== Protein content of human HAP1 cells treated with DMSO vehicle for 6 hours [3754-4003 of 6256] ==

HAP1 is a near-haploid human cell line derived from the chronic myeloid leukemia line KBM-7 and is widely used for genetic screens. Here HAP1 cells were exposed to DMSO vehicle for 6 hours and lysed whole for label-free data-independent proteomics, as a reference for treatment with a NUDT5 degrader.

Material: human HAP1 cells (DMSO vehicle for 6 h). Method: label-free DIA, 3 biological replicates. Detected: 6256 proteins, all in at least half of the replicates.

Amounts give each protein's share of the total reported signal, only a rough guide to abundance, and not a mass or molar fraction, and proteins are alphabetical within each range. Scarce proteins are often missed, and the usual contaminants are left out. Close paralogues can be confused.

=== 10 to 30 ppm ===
ABHD12 (Lysophosphatidylserine lipase ABHD12); ABHD17B (Alpha/beta hydrolase domain-containing protein 17B); ACP2 (Lysosomal acid phosphatase); AGPAT5 (1-acyl-sn-glycerol-3-phosphate acyltransferase epsilon); AIRIM (AFG2-interacting ribosome maturation factor); AKAP8 (A-kinase anchor protein 8); AMFR (E3 ubiquitin-protein ligase AMFR); ARFGEF1 (Brefeldin A-inhibited guanine nucleotide-exchange protein 1); ARHGAP5 (Rho GTPase-activating protein 5); ARHGAP8 (Rho GTPase-activating protein 8); ARHGEF7 (Rho guanine nucleotide exchange factor 7); ARID3A (AT-rich interactive domain-containing protein 3A); ARK2N (Protein ARK2N); ARMC8 (Armadillo repeat-containing protein 8); ASCC1 (Activating signal cointegrator 1 complex subunit 1); ASMTL (Probable bifunctional dTTP/UTP pyrophosphatase/methyltransferase protein); ATF7IP (Activating transcription factor 7-interacting protein 1); BMP8B/BMP8A (Bone morphogenetic protein 8B); BUB1 (Mitotic checkpoint serine/threonine-protein kinase BUB1); C15orf61 (Uncharacterized protein C15orf61); C2CD5 (C2 domain-containing protein 5); C5orf22 (UPF0489 protein C5orf22); CASP7 (Caspase-7); CBR3 (Carbonyl reductase [NADPH] 3); CC2D1A (Coiled-coil and C2 domain-containing protein 1A).
CCDC137 (Coiled-coil domain-containing protein 137); CCDC50 (Coiled-coil domain-containing protein 50); CCDC97 (Coiled-coil domain-containing protein 97); CENPF (Centromere protein F); CEP41 (Centrosomal protein of 41 kDa); CKAP2 (Cytoskeleton-associated protein 2); CLK2 (Dual specificity protein kinase CLK2); CLSPN (Claspin); COA6 (Cytochrome c oxidase assembly factor 6 homolog); COG7 (Conserved oligomeric Golgi complex subunit 7); CSRP1 (Cysteine and glycine-rich protein 1); CTTNBP2NL (CTTNBP2 N-terminal-like protein); CUEDC2 (CUE domain-containing protein 2); DAP (Death-associated protein 1); DDAH2 (Putative hydrolase DDAH2); DESI1 (Desumoylating isopeptidase 1); DHODH (Dihydroorotate dehydrogenase (quinone), mitochondrial); DHX57 (Putative ATP-dependent RNA helicase DHX57); DIDO1 (Death-inducer obliterator 1); DMXL1 (DmX-like protein 1); DOLPP1 (Dolichyldiphosphatase 1); DPPA4 (Developmental pluripotency-associated protein 4); DPYSL4 (Dihydropyrimidinase-related protein 4); DST (Dystonin); DYNLL2 (Dynein light chain 2, cytoplasmic).
DYNLT1 (Dynein light chain Tctex-type 1); EAPP (E2F-associated phosphoprotein); EFHD1 (EF-hand domain-containing protein D1); EHMT2 (Histone-lysine N-methyltransferase EHMT2); EIPR1 (EARP and GARP complex-interacting protein 1); ELAVL2 (ELAV-like protein 2); ELOVL1 (Very long chain fatty acid elongase 1); EML3 (Echinoderm microtubule-associated protein-like 3); EP400 (E1A-binding protein p400); ERGIC3 (Endoplasmic reticulum-Golgi intermediate compartment protein 3); EXOC1 (Exocyst complex component 1); EXOC6 (Exocyst complex component 6); FAM133B/FAM133A (Protein FAM133B); FAM83D (Protein FAM83D); FAM91A1 (Protein FAM91A1); FASTKD5 (FAST kinase domain-containing protein 5, mitochondrial); FBXW11 (F-box/WD repeat-containing protein 11); FNTB (Protein farnesyltransferase subunit beta); FRYL (Protein furry homolog-like); GEMIN8 (Gem-associated protein 8); GGA1 (ADP-ribosylation factor-binding protein GGA1); GINS2 (DNA replication complex GINS protein PSF2); GLUD2 (Glutamate dehydrogenase 2, mitochondrial); GMEB1 (Glucocorticoid modulatory element-binding protein 1); GOLGA2 (Golgin subfamily A member 2).
GOLPH3L (Golgi phosphoprotein 3-like); GPM6A (Neuronal membrane glycoprotein M6-a); GPN1 (GPN-loop GTPase 1); GPN3 (GPN-loop GTPase 3); GPR89B/GPR89A (Golgi pH regulator B); GSN (Gelsolin); GTF2H4 (General transcription factor IIH subunit 4); HAUS2 (HAUS augmin-like complex subunit 2); HECTD3 (E3 ubiquitin-protein ligase HECTD3); INTS2 (Integrator complex subunit 2); INTS8 (Integrator complex subunit 8); IRF3 (Interferon regulatory factor 3); ISCA2 (Iron-sulfur cluster assembly 2 homolog, mitochondrial); ISOC2 (Isochorismatase domain-containing protein 2); KAT7 (Histone acetyltransferase KAT7); KDM4C/KDM4A (Lysine-specific demethylase 4C); KDSR (3-ketodihydrosphingosine reductase); KIF15 (Kinesin-like protein KIF15); KLC3 (Kinesin light chain 3); KLHL9/KLHL13 (Kelch-like protein 9); LAGE3 (EKC/KEOPS complex subunit LAGE3); LIMD1 (LIM domain-containing protein 1); LIN28B (Protein lin-28 homolog B); LNPEP (Leucyl-cystinyl aminopeptidase); LRRC42 (Leucine-rich repeat-containing protein 42).
LRRC8A (Volume-regulated anion channel subunit LRRC8A); LUZP1 (Leucine zipper protein 1); MAEA (E3 ubiquitin-protein transferase MAEA); MAN1B1 (Endoplasmic reticulum mannosyl-oligosaccharide 1,2-alpha-mannosidase); MAOA (Amine oxidase [flavin-containing] A); MAP2K3 (Dual specificity mitogen-activated protein kinase kinase 3); MAP2K6 (Dual specificity mitogen-activated protein kinase kinase 6); MAP3K20 (Mitogen-activated protein kinase kinase kinase 20); MARCHF5 (E3 ubiquitin-protein ligase MARCHF5); MBNL1/MBNL2 (Muscleblind-like protein 1); MCAM (Cell surface glycoprotein MUC18); MCU (Calcium uniporter protein, mitochondrial); MED1 (Mediator of RNA polymerase II transcription subunit 1); MED15 (Mediator of RNA polymerase II transcription subunit 15); MERTK (Tyrosine-protein kinase Mer); METTL14 (N(6)-adenosine-methyltransferase non-catalytic subunit METTL14); MFN2 (Mitofusin-2); MFSD10 (Major facilitator superfamily domain-containing protein 10); MICOS13 (MICOS complex subunit MIC13); MID1IP1 (Mid1-interacting protein 1); MLLT1 (Protein ENL); MMGT1 (ER membrane protein complex subunit 5); MPHOSPH6 (M-phase phosphoprotein 6); MPHOSPH8 (M-phase phosphoprotein 8); MRM3 (rRNA methyltransferase 3, mitochondrial).
MRPL42 (Large ribosomal subunit protein mL42); MRPS14 (Small ribosomal subunit protein uS14m); MT-ATP8 (ATP synthase F(0) complex subunit 8); MTERF3 (Transcription termination factor 3, mitochondrial); MYO6 (Unconventional myosin-VI); NAA35 (N-alpha-acetyltransferase 35, NatC auxiliary subunit); NABP2 (SOSS complex subunit B1); NCBP2AS2 (Protein NCBP2AS2); NCOR1/NCOR2 (Nuclear receptor corepressor 1); NDUFAF7 (Protein arginine methyltransferase NDUFAF7, mitochondrial); NEDD4L (E3 ubiquitin-protein ligase NEDD4-like); NFIC (Nuclear factor 1 C-type); NOP53 (Ribosome biogenesis protein NOP53); NPC1 (NPC intracellular cholesterol transporter 1); NSMCE4A (Non-structural maintenance of chromosomes element 4 homolog A); NT5C3A (Cytosolic 5'-nucleotidase 3A); NTHL1 (Endonuclease III-like protein 1); NUDT16L1 (Tudor-interacting repair regulator protein); NUDT9 (ADP-ribose pyrophosphatase, mitochondrial); OBSL1 (Obscurin-like protein 1); OPA3 (Optic atrophy 3 protein); OTULIN (Ubiquitin thioesterase otulin); OVCA2 (Esterase OVCA2); P3H3 (Prolyl 3-hydroxylase 3); P3H4 (Endoplasmic reticulum protein SC65).
PC (Pyruvate carboxylase, mitochondrial); PCGF2/BMI1 (Polycomb group RING finger protein 2); PEX11B (Peroxisomal membrane protein 11B); PEX5 (Peroxisomal targeting signal 1 receptor); PHF10 (PHD finger protein 10); PHF23 (PHD finger protein 23); PHKA1 (Phosphorylase b kinase regulatory subunit alpha, skeletal muscle isoform); PIAS1 (E3 SUMO-protein ligase PIAS1); PIP4K2A (Phosphatidylinositol 5-phosphate 4-kinase type-2 alpha); PKLR (Pyruvate kinase PKLR); PLAAT3/PLAAT5/PLAAT4 (Phospholipase A and acyltransferase 3); PLCG2 (1-phosphatidylinositol 4,5-bisphosphate phosphodiesterase gamma-2); POLD3 (DNA polymerase delta subunit 3); POLR2J/POLR2J3/POLR2J2 (DNA-directed RNA polymerase II subunit RPB11-a); POU2F1 (POU domain, class 2, transcription factor 1); PPP3R1 (Calcineurin subunit B type 1); PRORP (Mitochondrial ribonuclease P catalytic subunit); PTGES2 (Prostaglandin E synthase 2); PTPMT1 (Phosphatidylglycerophosphatase and protein-tyrosine phosphatase 1); PTRHD1 (Putative peptidyl-tRNA hydrolase PTRHD1); QPRT (Nicotinate-nucleotide pyrophosphorylase [carboxylating]); RAB3A (Ras-related protein Rab-3A); RAB3B (Ras-related protein Rab-3B); RABEPK (Rab9 effector protein with kelch motifs); RALBP1 (RalA-binding protein 1).
RAP2C (Ras-related protein Rap-2c); RBM5 (RNA-binding protein 5); RBM6 (RNA-binding protein 6); RCC1L (RCC1-like G exchanging factor-like protein); RDH14 (Retinol dehydrogenase 14); REEP4 (Receptor expression-enhancing protein 4); RELCH (RAB11-binding protein RELCH); RILPL1 (RILP-like protein 1); RMND1 (Required for meiotic nuclear division protein 1 homolog); RNASEH2C (Ribonuclease H2 subunit C); RNF220 (E3 ubiquitin-protein ligase RNF220); RPP30 (Ribonuclease P protein subunit p30); RPS6KB2 (Ribosomal protein S6 kinase beta-2); RPTOR (Regulatory-associated protein of mTOR); RRP7A (Ribosomal RNA-processing protein 7 homolog A); RRP8 (Ribosomal RNA-processing protein 8); SCAF11 (Protein SCAF11); SCLY (Selenocysteine lyase); SERPINB1 (Leukocyte elastase inhibitor); SERPINF1 (Pigment epithelium-derived factor); SLC16A10 (Monocarboxylate transporter 10); SLC17A5 (Sialin); SLC27A4 (Long-chain fatty acid transport protein 4); SLC5A6 (Sodium-dependent multivitamin transporter); SMG8 (Nonsense-mediated mRNA decay factor SMG8).
SNX7 (Sorting nexin-7); SNX9 (Sorting nexin-9); SRR (Serine racemase); SSBP3/SSBP2/SSBP4 (Single-stranded DNA-binding protein 3); STAMBP (STAM-binding protein); STIM1 (Stromal interaction molecule 1); STX18 (Syntaxin-18); STX8 (Syntaxin-8); SUMO3 (Small ubiquitin-related modifier 3); TAX1BP3 (Tax1-binding protein 3); TBC1D24 (TBC1 domain family member 24); TCEA2 (Transcription elongation factor A protein 2); TCIRG1 (V-type proton ATPase 116 kDa subunit a 3); TEAD3/TEAD4/TEAD1 (Transcriptional enhancer factor TEF-5); THAP11 (THAP domain-containing protein 11); THOC7 (THO complex subunit 7); TM7SF2 (Delta(14)-sterol reductase TM7SF2); TMEM161A (Transmembrane protein 161A); TMEM205 (Transmembrane protein 205); TMEM41B (Transmembrane protein 41B); TMTC3 (Protein O-mannosyl-transferase TMTC3); TMX2 (Thioredoxin-related transmembrane protein 2); TOPBP1 (DNA topoisomerase 2-binding protein 1); TP53BP2 (Apoptosis-stimulating of p53 protein 2); TRIM27 (Zinc finger protein RFP).
TSC22D4 (TSC22 domain family protein 4); TTC38 (Tetratricopeptide repeat protein 38); TWSG1 (Twisted gastrulation protein homolog 1); UBE2H (Ubiquitin-conjugating enzyme E2 H); UBR1 (E3 ubiquitin-protein ligase UBR1); URI1 (Unconventional prefoldin RPB5 interactor 1); URM1 (Ubiquitin-related modifier 1); USP11 (Ubiquitin carboxyl-terminal hydrolase 11); USP28 (Ubiquitin carboxyl-terminal hydrolase 28); UTP25 (U3 small nucleolar RNA-associated protein 25 homolog); UXT (Protein UXT); VIPAS39 (Spermatogenesis-defective protein 39 homolog); VPS11 (Vacuolar protein sorting-associated protein 11 homolog); WAPL (Wings apart-like protein homolog); WDR41 (WD repeat-containing protein 41); WLS (Protein wntless homolog); WTAP (Pre-mRNA-splicing regulator WTAP); XRN1 (5'-3' exoribonuclease 1); YEATS4 (YEATS domain-containing protein 4); ZBED1 (E3 SUMO-protein ligase ZBED1); ZC3H7B (Zinc finger CCCH domain-containing protein 7B); ZFYVE19 (Abscission/NoCut checkpoint regulator); ZMYM1 (Zinc finger MYM-type protein 1); ZNF787 (Zinc finger protein 787); ZNRD2 (Protein ZNRD2).